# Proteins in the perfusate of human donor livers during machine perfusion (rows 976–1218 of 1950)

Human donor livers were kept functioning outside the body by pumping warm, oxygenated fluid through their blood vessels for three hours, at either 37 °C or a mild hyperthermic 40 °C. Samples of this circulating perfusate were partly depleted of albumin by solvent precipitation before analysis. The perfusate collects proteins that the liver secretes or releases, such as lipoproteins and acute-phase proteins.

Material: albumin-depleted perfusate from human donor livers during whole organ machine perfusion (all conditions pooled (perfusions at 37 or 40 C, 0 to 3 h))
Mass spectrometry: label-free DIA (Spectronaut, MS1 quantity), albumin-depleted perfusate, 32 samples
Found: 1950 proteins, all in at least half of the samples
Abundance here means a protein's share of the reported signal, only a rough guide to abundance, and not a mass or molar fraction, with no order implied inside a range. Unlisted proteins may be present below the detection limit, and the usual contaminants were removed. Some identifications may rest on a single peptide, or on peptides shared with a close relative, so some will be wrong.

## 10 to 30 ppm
Gene,Protein
A1CF,APOBEC1 complementation factor
ACAA2,"3-ketoacyl-CoA thiolase, mitochondrial"
ACACB,Acetyl-CoA carboxylase 2
ACO2,"Aconitate hydratase, mitochondrial"
ACTR1A,Alpha-centractin
ACTR3,Actin-related protein 3
ADSS2,Adenylosuccinate synthetase isozyme 2
AGO1,Protein argonaute-1
AK1,Adenylate kinase isoenzyme 1
ALAD,Delta-aminolevulinic acid dehydratase
AMPD2,AMP deaminase 2
ANGPTL4,Angiopoietin-related protein 4
ANP32B,Acidic leucine-rich nuclear phosphoprotein 32 family member B
AP1B1,AP-1 complex subunit beta-1
AP3B1,AP-3 complex subunit beta-1
APIP,Methylthioribulose-1-phosphate dehydratase
APMAP,Adipocyte plasma membrane-associated protein
ARPC2,Actin-related protein 2/3 complex subunit 2
AZU1,Azurocidin
B4GAT1,"Beta-1,4-glucuronyltransferase 1"
BAAT,Bile acid-CoA:amino acid N-acyltransferase
BBOX1,Gamma-butyrobetaine dioxygenase
BGN,Biglycan
BST1,ADP-ribosyl cyclase/cyclic ADP-ribose hydrolase 2
C1QTNF1,Complement C1q tumor necrosis factor-related protein 1
CACYBP,Calcyclin-binding protein
CADM1,Cell adhesion molecule 1
CAPN2,Calpain-2 catalytic subunit
CARM1,Histone-arginine methyltransferase CARM1
CASK,Peripheral plasma membrane protein CASK
CCDC25,Coiled-coil domain-containing protein 25
CCT4,T-complex protein 1 subunit delta
CD59,CD59 glycoprotein
CDC42,Cell division control protein 42 homolog
CETP,Cholesteryl ester transfer protein
CFL2,Cofilin-2
CLEC4M,C-type lectin domain family 4 member M
CNN3,Calponin-3
COLEC10,Collectin-10
COPB1,Coatomer subunit beta
COPS2,COP9 signalosome complex subunit 2
CPQ,Carboxypeptidase Q
CRB2,Protein crumbs homolog 2
CRK,Adapter molecule crk
CRKL,Crk-like protein
CRTAC1,Cartilage acidic protein 1
CTSC,Dipeptidyl peptidase 1
CTTN,Src substrate cortactin
CYCS,Cytochrome c
DCAF11,DDB1- and CUL4-associated factor 11
DCAF8,DDB1- and CUL4-associated factor 8
DCTN4,Dynactin subunit 4
DDI2,Protein DDI1 homolog 2
DDX5,Probable ATP-dependent RNA helicase DDX5
DECR1,"2,4-dienoyl-CoA reductase [(3E)-enoyl-CoA-producing], mitochondrial"
DHX15,ATP-dependent RNA helicase DHX15
DNAJA1,DnaJ homolog subfamily A member 1
DNAJC13,DnaJ homolog subfamily C member 13
DSTN,Destrin
DYNC1H1,Cytoplasmic dynein 1 heavy chain 1
DYNC1I2,Cytoplasmic dynein 1 intermediate chain 2
DYNLL1,"Dynein light chain 1, cytoplasmic"
DYNLL2,"Dynein light chain 2, cytoplasmic"
EFNA1,Ephrin-A1
EIF2B4,Translation initiation factor eIF2B subunit delta
EIF2S1,Eukaryotic translation initiation factor 2 subunit 1
EIF3A,Eukaryotic translation initiation factor 3 subunit A
EIF3D,Eukaryotic translation initiation factor 3 subunit D
EIF4B,Eukaryotic translation initiation factor 4B
EIF6,Eukaryotic translation initiation factor 6
EMILIN1,EMILIN-1
ENO3,Beta-enolase
ENPP2,Autotaxin
ENTPD5,Nucleoside diphosphate phosphatase ENTPD5
EPS8L2,Epidermal growth factor receptor kinase substrate 8-like protein 2
ERAP1,Endoplasmic reticulum aminopeptidase 1
ERH,Enhancer of rudimentary homolog
ETF1,Eukaryotic peptide chain release factor subunit 1
EXT1,Exostosin-1
EZR,Ezrin
FAM20A,Pseudokinase FAM20A
FAM20C,Extracellular serine/threonine protein kinase FAM20C
FARP1,"FERM, ARHGEF and pleckstrin domain-containing protein 1"
FDPS,Farnesyl pyrophosphate synthase
FHL1,Four and a half LIM domains protein 1
FKBP5,Peptidyl-prolyl cis-trans isomerase FKBP5
FUBP1,Far upstream element-binding protein 1
FUCA1,Tissue alpha-L-fucosidase
GAA,Lysosomal alpha-glucosidase
GARS1,Glycine--tRNA ligase
GATM,"Glycine amidinotransferase, mitochondrial"
GCHFR,GTP cyclohydrolase 1 feedback regulatory protein
GDA,Guanine deaminase
GK,Glycerol kinase
GM2A,Ganglioside GM2 activator
GORASP2,Golgi reassembly-stacking protein 2
GP1BA,Platelet glycoprotein Ib alpha chain
GPC6,Glypican-6
GRB2,Growth factor receptor-bound protein 2
GSPT1,Eukaryotic peptide chain release factor GTP-binding subunit ERF3A
GYG1,Glycogenin-1
H1-0,Histone H1.0
H6PD,GDH/6PGL endoplasmic bifunctional protein
HAO1,2-Hydroxyacid oxidase 1
HDAC2,Histone deacetylase 2
HINT1,Adenosine 5'-monophosphoramidase HINT1
HNRNPUL1,Heterogeneous nuclear ribonucleoprotein U-like protein 1
HSD11B1,11-beta-hydroxysteroid dehydrogenase 1
HSPBP1,Hsp70-binding protein 1
HUWE1,E3 ubiquitin-protein ligase HUWE1
ICAM1,Intercellular adhesion molecule 1
IFI35,Interferon-induced 35 kDa protein
IGFBP5,Insulin-like growth factor-binding protein 5
IGHV1-24,Immunoglobulin heavy variable 1-24
IGKV1-17,Immunoglobulin kappa variable 1-17
IGKV1D-13/IGKV1-13,Immunoglobulin kappa variable 1D-13
IGLV2-23,Immunoglobulin lambda variable 2-23
IGLV3-19,Immunoglobulin lambda variable 3-19
IL6ST,Interleukin-6 receptor subunit beta
ILF2,Interleukin enhancer-binding factor 2
INHBA,Inhibin beta A chain
IRGQ,Immunity-related GTPase family Q protein
ITGB1,Integrin beta-1
KTN1,Kinectin
KYNU,Kynureninase
LANCL1,Glutathione S-transferase LANCL1
LBR,Delta(14)-sterol reductase LBR
LRP5,Low-density lipoprotein receptor-related protein 5
LRP6,Low-density lipoprotein receptor-related protein 6
LRRC47,Leucine-rich repeat-containing protein 47
MAP2K2,Dual specificity mitogen-activated protein kinase kinase 2
MARCO,Macrophage receptor MARCO
MGLL,Monoglyceride lipase
MMP2,72 kDa type IV collagenase
MOCOS,Molybdenum cofactor sulfurase
MYH9,Myosin-9
NARS1,"Asparagine--tRNA ligase, cytoplasmic"
NECAP2,Adaptin ear-binding coat-associated protein 2
NEO1,Neogenin
NHERF2,Na(+)/H(+) exchange regulatory cofactor NHE-RF2
NPLOC4,Nuclear protein localization protein 4 homolog
NRDC,Nardilysin
NRP1,Neuropilin-1
NUTF2,Nuclear transport factor 2
OGFR,Opioid growth factor receptor
OGN,Mimecan
OLA1,Obg-like ATPase 1
OLFML3,Olfactomedin-like protein 3
OTUB1,Ubiquitin thioesterase OTUB1
OXSR1,Serine/threonine-protein kinase OSR1
PAPSS2,Bifunctional 3'-phosphoadenosine 5'-phosphosulfate synthase 2
PARP1,Poly [ADP-ribose] polymerase 1
PCBD1,Pterin-4-alpha-carbinolamine dehydratase
PCBP2,Poly(rC)-binding protein 2
PCSK9,Proprotein convertase subtilisin/kexin type 9
PDAP1,28 kDa heat- and acid-stable phosphoprotein
PDXK,Pyridoxal kinase
PHYKPL,5-phosphohydroxy-L-lysine phospho-lyase
PIN4,Peptidyl-prolyl cis-trans isomerase NIMA-interacting 4
PLA2G2A,"Phospholipase A2, membrane associated"
PLEC,Plectin
PLEKHN1,Pleckstrin homology domain-containing family N member 1
PLIN4,Perilipin-4
PLOD1,"Procollagen-lysine,2-oxoglutarate 5-dioxygenase 1"
PLPBP,Pyridoxal phosphate homeostasis protein
PON2,Serum paraoxonase/arylesterase 2
PON3,Serum paraoxonase/lactonase 3
PPA2,"Inorganic pyrophosphatase 2, mitochondrial"
PPM1B,Protein phosphatase 1B
PPP1CB,Serine/threonine-protein phosphatase PP1-beta catalytic subunit
PPP1R7,Protein phosphatase 1 regulatory subunit 7
PPP2CB/PPP2CA,Serine/threonine-protein phosphatase 2A catalytic subunit beta isoform
PRELP,Prolargin
PRKAG1,5'-AMP-activated protein kinase subunit gamma-1
PRKCSH,Glucosidase 2 subunit beta
PROZ,Vitamin K-dependent protein Z
PRRC1,Protein PRRC1
PSAP,Prosaposin
PSMB2,Proteasome subunit beta type-2
PSMB5,Proteasome subunit beta type-5
PSMB9,Proteasome subunit beta type-9
PSMC3,26S proteasome regulatory subunit 6A
PSMC4,26S proteasome regulatory subunit 6B
PSMD11,26S proteasome non-ATPase regulatory subunit 11
PSMD12,26S proteasome non-ATPase regulatory subunit 12
PSME1,Proteasome activator complex subunit 1
PSME2,Proteasome activator complex subunit 2
PTPRG,Receptor-type tyrosine-protein phosphatase gamma
PYGB,"Glycogen phosphorylase, brain form"
QPRT,Nicotinate-nucleotide pyrophosphorylase [carboxylating]
RAB1A,Ras-related protein Rab-1A
RAB1B,Ras-related protein Rab-1B
RAB2A,Ras-related protein Rab-2A
RAB7A,Ras-related protein Rab-7a
RAB8B,Ras-related protein Rab-8B
RAD23A,UV excision repair protein RAD23 homolog A
RALY,RNA-binding protein Raly
RANBP3,Ran-binding protein 3
RBBP4,Histone-binding protein RBBP4
RCC1,Regulator of chromosome condensation
RNH1,Ribonuclease inhibitor
RPA1,Replication protein A 70 kDa DNA-binding subunit
RPA2,Replication protein A 32 kDa subunit
RPL27,Large ribosomal subunit protein eL27
RPL38,Large ribosomal subunit protein eL38
RPL8,Large ribosomal subunit protein uL2
RPS11,Small ribosomal subunit protein uS17
RPS17,Small ribosomal subunit protein eS17
RPS5,Small ribosomal subunit protein uS7
RSPH3,Radial spoke head protein 3 homolog
S100A4,Protein S100-A4
SBDS,Ribosome maturation protein SBDS
SDS,L-serine dehydratase/L-threonine deaminase
SEC14L4,SEC14-like protein 4
SEPTIN2,Septin-2
SLC2A1,"Solute carrier family 2, facilitated glucose transporter member 1"
SNRPA,U1 small nuclear ribonucleoprotein A
SORBS1,Sorbin and SH3 domain-containing protein 1
SPAG9,C-Jun-amino-terminal kinase-interacting protein 4
SPON2,Spondin-2
SRP9,Signal recognition particle 9 kDa protein
SRPRB,Signal recognition particle receptor subunit beta
SRRM2,Serine/arginine repetitive matrix protein 2
SULT1A2,Sulfotransferase 1A2
SYNE2,Nesprin-2
TIMP2,Metalloproteinase inhibitor 2
TNFSF13,Tumor necrosis factor ligand superfamily member 13
TOLLIP,Toll-interacting protein
TPT1,Translationally-controlled tumor protein
TSKU,Tsukushi
TUBB1,Tubulin beta-1 chain
U2AF2,Splicing factor U2AF 65 kDa subunit
UBE2N,Ubiquitin-conjugating enzyme E2 N
UBXN4,UBX domain-containing protein 4
UFL1,E3 UFM1-protein ligase 1
USP15,Ubiquitin carboxyl-terminal hydrolase 15
USP47,Ubiquitin carboxyl-terminal hydrolase 47
VAPB,Vesicle-associated membrane protein-associated protein B/C
VAT1,Synaptic vesicle membrane protein VAT-1 homolog
VNN1,Pantetheinase
VPS26A,Vacuolar protein sorting-associated protein 26A
VPS35,Vacuolar protein sorting-associated protein 35
XPNPEP1,Xaa-Pro aminopeptidase 1